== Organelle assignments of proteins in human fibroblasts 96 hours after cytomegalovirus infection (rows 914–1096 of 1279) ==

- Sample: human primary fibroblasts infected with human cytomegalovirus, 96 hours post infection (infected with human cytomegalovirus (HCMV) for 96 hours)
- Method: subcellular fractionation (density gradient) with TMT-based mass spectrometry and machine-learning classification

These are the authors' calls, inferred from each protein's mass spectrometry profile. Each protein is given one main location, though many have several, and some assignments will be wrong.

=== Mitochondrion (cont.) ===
- NADH-ubiquinone oxidoreductase 75 kDa subunit, mitochondrial (NDUFS1)
- NADH dehydrogenase [ubiquinone] iron-sulfur protein 2, mitochondrial (NDUFS2)
- NADH dehydrogenase [ubiquinone] iron-sulfur protein 3, mitochondrial (NDUFS3)
- NADH dehydrogenase [ubiquinone] iron-sulfur protein 4, mitochondrial (NDUFS4)
- NADH dehydrogenase [ubiquinone] iron-sulfur protein 5 (NDUFS5)
- NADH dehydrogenase [ubiquinone] iron-sulfur protein 6, mitochondrial (NDUFS6)
- NADH dehydrogenase [ubiquinone] iron-sulfur protein 8, mitochondrial (NDUFS8)
- NADH dehydrogenase [ubiquinone] flavoprotein 1, mitochondrial (NDUFV1)
- NADH dehydrogenase [ubiquinone] flavoprotein 3, mitochondrial (NDUFV3)
- NFU1 iron-sulfur cluster scaffold homolog, mitochondrial (NFU1)
- Omega-amidase NIT2 (NIT2)  UniProt gives cytoplasm
- Neurolysin, mitochondrial (NLN)
- Nucleoside diphosphate kinase, mitochondrial (NME4)
- Normal mucosa of esophagus-specific gene 1 protein (NMES1)  UniProt gives nucleus
- 5'-nucleotidase domain-containing protein 3 (NT5DC3)
- Acyl-coenzyme A diphosphatase NUDT19 (NUDT19)  UniProt gives peroxisome
- Ornithine aminotransferase, mitochondrial (OAT)
- OCIA domain-containing protein 1 (OCIAD1)  UniProt gives endosome
- OCIA domain-containing protein 2 (OCIAD2)
- 2-oxoglutarate dehydrogenase complex component E1 (OGDH)
- Dynamin-like GTPase OPA1, mitochondrial (OPA1)
- Mitochondrial inner membrane protein OXA1L (OXA1L)
- Succinyl-CoA:3-ketoacid coenzyme A transferase 1, mitochondrial (OXCT1)
- Parkinson disease protein 7 (PARK7)
- Pyruvate carboxylase, mitochondrial (PC)
- Pterin-4-alpha-carbinolamine dehydratase (PCBD1)  UniProt gives cytoplasm and nucleus
- Phosphoenolpyruvate carboxykinase [GTP], mitochondrial (PCK2)
- 2',5'-phosphodiesterase 12 (PDE12)
- Pyruvate dehydrogenase E1 component subunit alpha, somatic form, mitochondrial (PDHA1)
- Pyruvate dehydrogenase E1 component subunit beta, mitochondrial (PDHB)
- Pyruvate dehydrogenase protein X component, mitochondrial (PDHX)
- [Pyruvate dehydrogenase [acetyl-transferring]]-phosphatase 1, mitochondrial (PDP1)
- Pyruvate dehydrogenase phosphatase regulatory subunit, mitochondrial (PDPR)
- All trans-polyprenyl-diphosphate synthase PDSS2 (PDSS2)
- Serine/threonine-protein phosphatase PGAM5, mitochondrial (PGAM5)
- Prohibitin 1 (PHB1)
- Prohibitin-2 (PHB2)
- Presequence protease, mitochondrial (PITRM1)
- Plasminogen receptor (KT) (PLGRKT)  UniProt gives cell membrane
- Mitochondrial-processing peptidase subunit alpha (PMPCA)
- Mitochondrial-processing peptidase subunit beta (PMPCB)
- Polyribonucleotide nucleotidyltransferase 1, mitochondrial (PNPT1)
- Polymerase delta-interacting protein 2 (POLDIP2)
- Inorganic pyrophosphatase 2, mitochondrial (PPA2)
- Peptidyl-prolyl cis-trans isomerase F, mitochondrial (PPIF)
- Protoporphyrinogen oxidase (PPOX)
- Thioredoxin-dependent peroxide reductase, mitochondrial (PRDX3)
- Mitochondrial ribonuclease P catalytic subunit (PRORP)
- Pentatricopeptide repeat-containing protein 1, mitochondrial (PTCD1)
- Small ribosomal subunit protein mS39 (PTCD3)
- Prostaglandin E synthase 2 (PTGES2)  UniProt gives Golgi and cytoplasm
- Phosphatidylglycerophosphatase and protein-tyrosine phosphatase 1 (PTPMT1)
- Pseudouridylate synthase 1 homolog (PUS1)
- Protein preY, mitochondrial (PYURF)
- Glutamyl-tRNA(Gln) amidotransferase subunit A, mitochondrial (QRSL1)
- RCC1-like G exchanging factor-like protein (RCC1L)
- Retinol dehydrogenase 13 (RDH13)
- Mitochondrial Rho GTPase 2 (RHOT2)
- 2-iminobutanoate/2-iminopropanoate deaminase (RIDA)
- Pseudouridylate synthase RPUSD4, mitochondrial (RPUSD4)
- NAD(P)H oxidoreductase RTN4IP1, mitochondrial (RTN4IP1)
- Serine--tRNA ligase, mitochondrial (SARS2)
- Ribosome maturation protein SBDS (SBDS)  UniProt gives cytoplasm and nucleus
- Protein SCO1 homolog, mitochondrial (SCO1)
- Protein SCO2 homolog, mitochondrial (SCO2)
- Succinate dehydrogenase [ubiquinone] flavoprotein subunit, mitochondrial (SDHA)
- Succinate dehydrogenase [ubiquinone] iron-sulfur subunit, mitochondrial (SDHB)
- Epimerase family protein SDR39U1 (SDR39U1)
- Sideroflexin-1 (SFXN1)
- Sideroflexin-3 (SFXN3)
- Serine hydroxymethyltransferase, mitochondrial (SHMT2)
- Mitochondrial dicarboxylate carrier (SLC25A10)
- Mitochondrial 2-oxoglutarate/malate carrier protein (SLC25A11)
- Electrogenic aspartate/glutamate antiporter SLC25A12, mitochondrial (SLC25A12)
- Electrogenic aspartate/glutamate antiporter SLC25A13, mitochondrial (SLC25A13)
- Mitochondrial carnitine/acylcarnitine carrier protein (SLC25A20)
- Mitochondrial glutamate carrier 1 (SLC25A22)
- Mitochondrial adenyl nucleotide antiporter SLC25A24 (SLC25A24)
- Mitochondrial basic amino acids transporter (SLC25A29)
- Solute carrier family 25 member 3 (SLC25A3)
- ADP/ATP translocase 2 (SLC25A5)
- Proton-coupled zinc antiporter SLC30A9, mitochondrial (SLC30A9)
- SRA stem-loop-interacting RNA-binding protein, mitochondrial (SLIRP)
- SPRY domain-containing protein 4 (SPRYD4)
- Single-stranded DNA-binding protein, mitochondrial (SSBP1)
- Stomatin-like protein 2, mitochondrial (STOML2)
- Succinate--CoA ligase [ADP/GDP-forming] subunit alpha, mitochondrial (SUCLG1)
- Succinate--CoA ligase [GDP-forming] subunit beta, mitochondrial (SUCLG2)
- Sulfite oxidase, mitochondrial (SUOX)
- ATP-dependent RNA helicase SUPV3L1, mitochondrial (SUPV3L1)
- Surfeit locus protein 1 (SURF1)
- Synaptojanin-2-binding protein (SYNJ2BP)
- Translational activator of cytochrome c oxidase 1 (TACO1)
- Phosphatidate cytidylyltransferase, mitochondrial (TAMM41)
- Threonine--tRNA ligase, mitochondrial (TARS2)
- FAST kinase domain-containing protein 4 (TBRG4)
- Transcription factor A, mitochondrial (TFAM)
- Dimethyladenosine transferase 1, mitochondrial (TFB1M)
- Dimethyladenosine transferase 2, mitochondrial (TFB2M)
- Mitochondrial import inner membrane translocase subunit Tim10 (TIMM10)
- Mitochondrial import inner membrane translocase subunit Tim10 B (TIMM10B)
- Mitochondrial import inner membrane translocase subunit Tim13 (TIMM13)
- Mitochondrial import inner membrane translocase subunit Tim21 (TIMM21)
- Mitochondrial import inner membrane translocase subunit Tim23B (TIMM23B)
- Mitochondrial import inner membrane translocase subunit Tim29 (TIMM29)
- Mitochondrial import inner membrane translocase subunit TIM44 (TIMM44)
- Mitochondrial import inner membrane translocase subunit TIM50 (TIMM50)
- Mitochondrial import inner membrane translocase subunit Tim8 A (TIMM8A)
- Mitochondrial import inner membrane translocase subunit Tim8 B (TIMM8B)
- Mitochondrial import inner membrane translocase subunit Tim9 (TIMM9)
- Complex I assembly factor TIMMDC1, mitochondrial (TIMMDC1)
- Transmembrane protein 11, mitochondrial (TMEM11)
- Transmembrane protein 126A (TMEM126A)
- Transmembrane protein 65 (TMEM65)
- Trimethyllysine dioxygenase, mitochondrial (TMLHE)
- Mitochondrial import receptor subunit TOM40 homolog (TOMM40)
- Mitochondrial import receptor subunit TOM70 (TOMM70)
- Heat shock protein 75 kDa, mitochondrial (TRAP1)
- tRNA methyltransferase 10 homolog C (TRMT10C)
- CCA tRNA nucleotidyltransferase 1, mitochondrial (TRNT1)
- Elongation factor Ts, mitochondrial (TSFM)
- Thiosulfate sulfurtransferase (TST)
- Elongation factor Tu, mitochondrial (TUFM)
- Thioredoxin, mitochondrial (TXN2)
- Thioredoxin reductase 2, mitochondrial (TXNRD2)
- Ubiquinol-cytochrome c reductase complex assembly factor 1 (UQCC1)
- Ubiquinol-cytochrome c reductase complex assembly factor 2 (UQCC2)
- Cytochrome b-c1 complex subunit 1, mitochondrial (UQCRC1)
- Cytochrome b-c1 complex subunit Rieske, mitochondrial (UQCRFS1)
- Cytochrome b-c1 complex subunit 6, mitochondrial (UQCRH)
- Valine--tRNA ligase, mitochondrial (VARS2)
- Non-selective voltage-gated ion channel VDAC3 (VDAC3)
- Tyrosine--tRNA ligase, mitochondrial (YARS2)
- Endoribonuclease YbeY (YBEY)  UniProt gives nucleus

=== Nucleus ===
- Probable ATP-dependent RNA helicase DDX17 (DDX17)
- ATP-dependent RNA helicase DDX19B (DDX19B)
- Probable ATP-dependent RNA helicase DDX5 (DDX5)
- ATP-dependent RNA helicase A (DHX9)
- DnaJ homolog subfamily A member 1 (DNAJA1)
- DnaJ homolog subfamily A member 2 (DNAJA2)  UniProt gives membrane
- DnaJ homolog subfamily B member 6 (DNAJB6)
- Interferon-induced, double-stranded RNA-activated protein kinase (EIF2AK2)
- Eukaryotic initiation factor 4A-I (EIF4A1)  UniProt gives cytoplasm and perinuclear region
- RNA-binding protein FXR1 (FXR1)
- Stalled ribosome sensor GCN1 (GCN1)  UniProt gives cytoplasm
- Glutathione S-transferase Mu 3 (GSTM3)  UniProt gives cytoplasm
- Heterogeneous nuclear ribonucleoprotein A1 (HNRNPA1)
- Heterogeneous nuclear ribonucleoproteins A2/B1 (HNRNPA2B1)
- Heterogeneous nuclear ribonucleoprotein A3 (HNRNPA3)
- Heterogeneous nuclear ribonucleoprotein F (HNRNPF)
- Heterogeneous nuclear ribonucleoprotein H (HNRNPH1)
- Heterogeneous nuclear ribonucleoprotein H3 (HNRNPH3)
- Heterogeneous nuclear ribonucleoprotein K (HNRNPK)
- Heterogeneous nuclear ribonucleoprotein L (HNRNPL)
- Heterogeneous nuclear ribonucleoprotein M (HNRNPM)
- Heterogeneous nuclear ribonucleoprotein U (HNRNPU)
- Heat shock protein beta-8 (HSPB8)
- Matrin-3 (MATR3)
- Myeloid leukemia factor 2 (MLF2)
- Nestin (NES)
- Nucleolar protein 56 (NOP56)
- DNA-directed RNA polymerases I, II, and III subunit RPABC3 (POLR2H)
- DNA-dependent protein kinase catalytic subunit (PRKDC)
- Large ribosomal subunit protein eL20 (RPL18A)  UniProt gives cytoplasm
- Large ribosomal subunit protein eL33 (RPL35A)  UniProt gives cytoplasm
- Small ribosomal subunit protein uS3 (RPS3)
- Protein transport protein Sec31A (SEC31A)  UniProt gives cytoplasm and cytoplasmic vesicle
- Serine/arginine-rich splicing factor 3 (SRSF3)
- Thymidine kinase, cytosolic (TK1)  UniProt gives cytoplasm
- Transcription intermediary factor 1-beta (TRIM28)
- Splicing factor U2AF 35 kDa subunit (U2AF1)

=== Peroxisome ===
- ATP-binding cassette sub-family D member 1 (ABCD1)
- ATP-binding cassette sub-family D member 3 (ABCD3)
- 3-ketoacyl-CoA thiolase, peroxisomal (ACAA1)
- Acyl-CoA dehydrogenase family member 11 (ACAD11)
- Peroxisomal acyl-coenzyme A oxidase 1 (ACOX1)
- Peroxisomal acyl-coenzyme A oxidase 3 (ACOX3)
- Alkyldihydroxyacetonephosphate synthase, peroxisomal (AGPS)
- Catalase (CAT)
- Peroxisomal carnitine O-octanoyltransferase (CROT)
- Dehydrogenase/reductase SDR family member 4 (DHRS4)
- Enoyl-CoA delta isomerase 2 (ECI2)
- Peroxisomal bifunctional enzyme (EHHADH)